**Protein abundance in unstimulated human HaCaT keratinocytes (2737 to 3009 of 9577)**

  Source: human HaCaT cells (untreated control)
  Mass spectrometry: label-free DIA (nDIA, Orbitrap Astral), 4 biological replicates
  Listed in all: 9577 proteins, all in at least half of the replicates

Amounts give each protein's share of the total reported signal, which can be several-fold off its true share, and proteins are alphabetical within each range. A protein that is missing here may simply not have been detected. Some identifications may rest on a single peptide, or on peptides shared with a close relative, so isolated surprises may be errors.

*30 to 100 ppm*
  Alanine--tRNA ligase, mitochondrial (AARS2)
  Protein AATF (AATF)
  Disintegrin and metalloproteinase domain-containing protein 10 (ADAM10)
  ADP-dependent glucokinase (ADPGK)
  Afadin (AFDN)
  1-acyl-sn-glycerol-3-phosphate acyltransferase gamma (AGPAT3)
  Aflatoxin B1 aldehyde reductase member 4 (AKR7L)
  Delta-aminolevulinic acid dehydratase (ALAD)
  Aldehyde dehydrogenase 1A1 (ALDH1A1)
  Methylmalonate-semialdehyde/malonate-semialdehyde dehydrogenase [acylating], mitochondrial (ALDH6A1)
  Ankyrin-2 (ANK2)
  Ankyrin-3 (ANK3)
  Rabankyrin-5 (ANKFY1)
  AP-1 complex subunit sigma-1A (AP1S1)
  Apolipoprotein L2 (APOL2)
  Arf-GAP with Rho-GAP domain, ANK repeat and PH domain-containing protein 1 (ARAP1)
  Rho guanine nucleotide exchange factor 2 (ARHGEF2)
  Activating signal cointegrator 1 complex subunit 2 (ASCC2)
  Activating signal cointegrator 1 complex subunit 3 (ASCC3)
  Histone chaperone ASF1A (ASF1A)
  Atlastin-2 (ATL2)
  ATP synthase mitochondrial F1 complex assembly factor 1 (ATPAF1)
  Ataxin-3 (ATXN3)
  B-cell lymphoma/leukemia 10 (BCL10)
  Ribosome biogenesis protein BMS1 homolog (BMS1)
  Golgi-resident adenosine 3',5'-bisphosphate 3'-phosphatase (BPNT2)
  Calpain small subunit 2 (CAPNS2)
  Caspase-6 (CASP6)
  Caspase-7 (CASP7)
  E3 ubiquitin-protein ligase CBL (CBL)
  Coiled-coil domain-containing protein 50 (CCDC50)
  Coiled-coil domain-containing protein 86 (CCDC86)
  Cyclin-K (CCNK)
  Membrane cofactor protein (CD46)
  CD59 glycoprotein (CD59)
  Cyclin-dependent kinase 12 (CDK12)
  CCAAT/enhancer-binding protein zeta (CEBPZ)
  Chitinase domain-containing protein 1 (CHID1)
  CAP-Gly domain-containing linker protein 2 (CLIP2)
  Mitochondrial disaggregase (CLPB)
  Putative lipid scramblase CLPTM1 (CLPTM1)
  CCR4-NOT transcription complex subunit 10 (CNOT10)
  CCR4-NOT transcription complex subunit 2 (CNOT2)
  Cyclic AMP-responsive element-binding protein 1 (CREB1)
  Cullin-1 (CUL1)
  Spliceosome-associated protein CWC15 homolog (CWC15)
  Pre-mRNA-splicing factor CWC22 homolog (CWC22)
  Lariat debranching enzyme (DBR1)
  DDB1- and CUL4-associated factor 7 (DCAF7)
  Dynactin subunit 4 (DCTN4)
  DCN1-like protein 5 (DCUN1D5)
  Probable ATP-dependent RNA helicase DDX10 (DDX10)
  Diacylglycerol kinase alpha (DGKA)
  Pre-mRNA-splicing factor ATP-dependent RNA helicase DHX16 (DHX16)
  ATP-dependent DNA/RNA helicase DHX36 (DHX36)
  Mitochondrial import inner membrane translocase subunit TIM14 (DNAJC19)
  Deoxyhypusine hydroxylase (DOHH)
  Desmocollin-3 (DSC3)
  Enhancer of mRNA-decapping protein 3 (EDC3)
  EH domain-binding protein 1-like protein 1 (EHBP1L1)
  Etoposide-induced protein 2.4 homolog (EI24)
  Endoplasmic reticulum membrane protein complex subunit 7 (EMC7)
  Enolase-phosphatase E1 (ENOPH1)
  Endoplasmic reticulum-Golgi intermediate compartment protein 2 (ERGIC2)
  Exocyst complex component 6B (EXOC6B)
  Exocyst complex component 7 (EXOC7)
  Exosome complex component RRP46 (EXOSC5)
  Fructose-1,6-bisphosphatase isozyme 2 (FBP2)
  F-box/LRR-repeat protein 18 (FBXL18)
  Fer-1-like protein 4 (FER1L4)
  Peptidyl-prolyl cis-trans isomerase FKBP8 (FKBP8)
  Lysosomal alpha-glucosidase (GAA)
  Large ribosomal subunit protein mL64 (GADD45GIP1)
  Transcriptional repressor p66-alpha (GATAD2A)
  Lysosomal acid glucosylceramidase (GBA1)
  Glutaryl-CoA dehydrogenase, mitochondrial (GCDH)
  PDZ domain-containing protein GIPC3 (GIPC3)
  Glomulin (GLMN)
  Ganglioside GM2 activator (GM2A)
  Mannose-1-phosphate guanylyltransferase regulatory subunit alpha (GMPPA)
  Mannose-1-phosphate guanylyltransferase catalytic subunit beta (GMPPB)
  GMP reductase 2 (GMPR2)
  Guanine nucleotide-binding protein subunit alpha-13 (GNA13)
  Gasdermin-D (GSDMD)
  Glycogen synthase kinase-3 beta (GSK3B)
  GSK3B-interacting protein (GSKIP)
  General transcription factor 3C polypeptide 2 (GTF3C2)
  HBS1-like protein (HBS1L)
  Haloacid dehalogenase-like hydrolase domain-containing protein 2 (HDHD2)
  HEAT repeat-containing protein 3 (HEATR3)
  Probable E3 ubiquitin-protein ligase HECTD4 (HECTD4)
  Protein HGH1 homolog (HGH1)
  HIG1 domain family member 1A, mitochondrial (HIGD1A)
  HLA class I histocompatibility antigen, C alpha chain (HLA-C)
  Hydroxymethylglutaryl-CoA synthase, cytoplasmic (HMGCS1)
  Hyaluronan mediated motility receptor (HMMR)
  (3R)-3-hydroxyacyl-CoA dehydrogenase (HSD17B8)
  Heat shock factor protein 1 (HSF1)
  Interferon-induced 35 kDa protein (IFI35)
  Interferon-induced protein with tetratricopeptide repeats 2 (IFIT2)
  Cation-independent mannose-6-phosphate receptor (IGF2R)
  Integrin-linked kinase-associated serine/threonine phosphatase 2C (ILKAP)
  Integrator complex subunit 13 (INTS13)
  Integrin alpha-V (ITGAV)
  Protein IWS1 homolog (IWS1)
  Lysine-specific demethylase 3B (KDM3B)
  Kelch-like ECH-associated protein 1 (KEAP1)
  Kinesin-like protein KIF2C (KIF2C)
  Chromosome-associated kinesin KIF4A (KIF4A)
  Small kinetochore-associated protein (KNSTRN)
  Kinetochore-associated protein 1 (KNTC1)
  L-2-hydroxyglutarate dehydrogenase, mitochondrial (L2HGDH)
  La-related protein 4 (LARP4)
  Galectin-8 (LGALS8)
  Galectin-related protein (LGALSL)
  Endoplasmic reticulum junction formation protein lunapark (LNPK)
  Lipopolysaccharide-responsive and beige-like anchor protein (LRBA)
  Protein MAK16 homolog (MAK16)
  E3 ubiquitin-protein ligase MARCHF5 (MARCHF5)
  Serine/threonine-protein kinase MARK2 (MARK2)
  Midasin (MDN1)
  Methyltransferase-like 26 (METTL26)
  N(6)-adenosine-methyltransferase catalytic subunit METTL3 (METTL3)
  Mitofusin-2 (MFN2)
  MICAL-like protein 1 (MICALL1)
  Multiple inositol polyphosphate phosphatase 1 (MINPP1)
  ER membrane protein complex subunit 5 (MMGT1)
  rRNA methyltransferase 1, mitochondrial (MRM1)
  Large ribosomal subunit protein uL10m (MRPL10)
  Large ribosomal subunit protein bL20m (MRPL20)
  Large ribosomal subunit protein bL27m (MRPL27)
  Large ribosomal subunit protein mL44 (MRPL44)
  Metaxin-2 (MTX2)
  Diphosphomevalonate decarboxylase (MVD)
  Myeloid-associated differentiation marker (MYADM)
  Myosin-11 (MYH11)
  N-alpha-acetyltransferase 10 (NAA10)
  SH2/SH3 adapter protein NCK1 (NCK1)
  Nucleoporin NDC1 (NDC1)
  NADH dehydrogenase [ubiquinone] 1 alpha subcomplex subunit 6 (NDUFA6)
  NADH dehydrogenase [ubiquinone] 1 beta subcomplex subunit 6 (NDUFB6)
  NADH dehydrogenase [ubiquinone] 1 beta subcomplex subunit 9 (NDUFB9)
  Nectin-2 (NECTIN2)
  Nectin-4 (NECTIN4)
  Negative elongation factor C/D (NELFCD)
  NHL repeat-containing protein 2 (NHLRC2)
  Protein Niban 1 (NIBAN1)
  60S ribosomal export protein NMD3 (NMD3)
  Nucleolar protein 11 (NOL11)
  Polynucleotide 5'-hydroxyl-kinase NOL9 (NOL9)
  Nucleolar protein 14 (NOP14)
  Ribosome biogenesis protein NOP53 (NOP53)
  Nucleolar protein 9 (NOP9)
  Ribosome biogenesis protein NSA2 homolog (NSA2)
  28S rRNA (cytosine-C(5))-methyltransferase (NSUN5)
  5'(3')-deoxyribonucleotidase, cytosolic type (NT5C)
  NudC domain-containing protein 1 (NUDCD1)
  NudC domain-containing protein 3 (NUDCD3)
  Acyl-coenzyme A diphosphatase NUDT19 (NUDT19)
  Diphosphoinositol polyphosphate phosphohydrolase NUDT4B (NUDT4B)
  FMR1-interacting protein NUFIP2 (NUFIP2)
  Protein numb homolog (NUMB)
  Prolyl 4-hydroxylase subunit alpha-2 (P4HA2)
  Palladin (PALLD)
  Protein PALS2 (PALS2)
  Protein PAXX (PAXX)
  Lymphokine-activated killer T-cell-originated protein kinase (PBK)
  Pericentriolar material 1 protein (PCM1)
  Pyruvate dehydrogenase protein X component, mitochondrial (PDHX)
  PDZ and LIM domain protein 2 (PDLIM2)
  Sister chromatid cohesion protein PDS5 homolog B (PDS5B)
  Peflin (PEF1)
  Peroxisomal membrane protein 11B (PEX11B)
  6-phosphofructo-2-kinase/fructose-2,6-bisphosphatase 2 (PFKFB2)
  Phosphatidylinositol 3-kinase catalytic subunit type 3 (PIK3C3)
  Phosphatidylinositol 5-phosphate 4-kinase type-2 gamma (PIP4K2C)
  Type 1 phosphatidylinositol 4,5-bisphosphate 4-phosphatase (PIP4P1)
  Putative phospholipase B-like 2 (PLBD2)
  DNA polymerase delta subunit 2 (POLD2)
  DNA polymerase delta subunit 3 (POLD3)
  NADPH--cytochrome P450 reductase (POR)
  Suppressor of SWI4 1 homolog (PPAN)
  Liprin-beta-2 (PPFIBP2)
  Protein phosphatase 1A (PPM1A)
  Nuclear inhibitor of protein phosphatase 1 (PPP1R8)
  5'-AMP-activated protein kinase catalytic subunit alpha-1 (PRKAA1)
  Protein arginine N-methyltransferase 3 (PRMT3)
  Serine/threonine-protein kinase PRP4 homolog (PRP4K)
  26S proteasome non-ATPase regulatory subunit 10 (PSMD10)
  PSME3-interacting protein (PSME3IP1)
  Putative peptidyl-tRNA hydrolase PTRHD1 (PTRHD1)
  Periodic tryptophan protein 1 homolog (PWP1)
  Pyrroline-5-carboxylate reductase 3 (PYCR3)
  Queuosine 5'-phosphate N-glycosylase/hydrolase (QNG1)
  Queuine tRNA-ribosyltransferase accessory subunit 2 (QTRT2)
  Ras-related protein Rab-22A (RAB22A)
  Ras-related protein Rab-27A (RAB27A)
  Ras-related protein Rab-6D (RAB6D)
  Geranylgeranyl transferase type-2 subunit alpha (RABGGTA)
  Geranylgeranyl transferase type-2 subunit beta (RABGGTB)
  Double-strand-break repair protein rad21 homolog (RAD21)
  RNA-binding protein 12 (RBM12)
  E3 ubiquitin-protein ligase RBX1 (RBX1)
  REST corepressor 1 (RCOR1)
  Retinol dehydrogenase 14 (RDH14)
  Mitochondrial Rho GTPase 1 (RHOT1)
  Regulation of nuclear pre-mRNA domain-containing protein 2 (RPRD2)
  Ribosomal protein S6 kinase alpha-1 (RPS6KA1)
  RNA 3'-terminal phosphate cyclase (RTCA)
  Protein SAAL1 (SAAL1)
  Serine--tRNA ligase, mitochondrial (SARS2)
  SR-related and CTD-associated factor 4 (SCAF4)
  N-terminal kinase-like protein (SCYL1)
  Stromal cell-derived factor 2-like protein 1 (SDF2L1)
  45 kDa calcium-binding protein (SDF4)
  Translocation protein SEC62 (SEC62)
  Sentrin-specific protease 3 (SENP3)
  Leucine-rich repeat protein SHOC-2 (SHOC2)
  Monocarboxylate transporter 4 (SLC16A3)
  Neutral amino acid transporter A (SLC1A4)
  Zinc transporter 7 (SLC30A7)
  SMC5-SMC6 complex localization factor protein 1 (SLF1)
  SWI/SNF-related matrix-associated actin-dependent regulator of chromatin subfamily A member 1 (SMARCA1)
  Sorting nexin-32 (SNX32)
  Sorting nexin-4 (SNX4)
  Sperm-associated antigen 7 (SPAG7)
  SPATS2-like protein (SPATS2L)
  Serine/threonine-protein kinase 10 (STK10)
  Striatin-3 (STRN3)
  Syntaxin-12 (STX12)
  Transcription elongation factor SPT6 (SUPT6H)
  Surfeit locus protein 2 (SURF2)
  Transgelin (TAGLN)
  Serine/threonine-protein kinase TAO3 (TAOK3)
  Threonine--tRNA ligase, mitochondrial (TARS2)
  F-box-like/WD repeat-containing protein TBL1X (TBL1X)
  Testis-expressed protein 10 (TEX10)
  Dimethyladenosine transferase 1, mitochondrial (TFB1M)
  Transmembrane emp24 domain-containing protein 3 (TMED3)
  Porimin (TMEM123)
  Transmembrane protein 214 (TMEM214)
  Transmembrane protein 263 (TMEM263)
  Cell cycle control protein 50A (TMEM30A)
  Cellular tumor antigen p53 (TP53)
  EKC/KEOPS complex subunit TP53RK (TP53RK)
  Tumor protein 63 (TP63)
  Targeting protein for Xklp2 (TPX2)
  TRAF-type zinc finger domain-containing protein 1 (TRAFD1)
  Triple QxxK/R motif-containing protein (TRIQK)
  tRNA (adenine(58)-N(1))-methyltransferase non-catalytic subunit TRM6 (TRMT6)
  Uveal autoantigen with coiled-coil domains and ankyrin repeats (UACA)
  Ubiquitin-like modifier-activating enzyme 5 (UBA5)
  Ubiquitin-conjugating enzyme E2 D1 (UBE2D1)
  Ubiquitin-conjugating enzyme E2 G1 (UBE2G1)
  Ubiquitin-protein ligase E3C (UBE3C)
  Regulator of nonsense transcripts 2 (UPF2)
  Ubiquinol-cytochrome c reductase complex assembly factor 2 (UQCC2)
  Ubiquitin carboxyl-terminal hydrolase 47 (USP47)
  Ubiquitin carboxyl-terminal hydrolase 9X (USP9X)
  U3 small nucleolar RNA-associated protein 18 homolog (UTP18)
  Vacuolar protein sorting-associated protein 45 (VPS45)
  WW domain-containing adapter protein with coiled-coil (WAC)
  Putative WAS protein family homolog 3 (WASH3P/WASH2P)
  pre-mRNA 3' end processing protein WDR33 (WDR33)
  WD repeat-containing protein 44 (WDR44)
  WAS/WASL-interacting protein family member 2 (WIPF2)
  YTH domain-containing protein 1 (YTHDC1)
  YTH domain-containing family protein 1 (YTHDF1)
  Zinc finger RNA-binding protein (ZFR)
  Abscission/NoCut checkpoint regulator (ZFYVE19)
  Zinc finger protein 185 (ZNF185)
  Zinc finger protein 638 (ZNF638)
  Zinc finger Ran-binding domain-containing protein 2 (ZRANB2)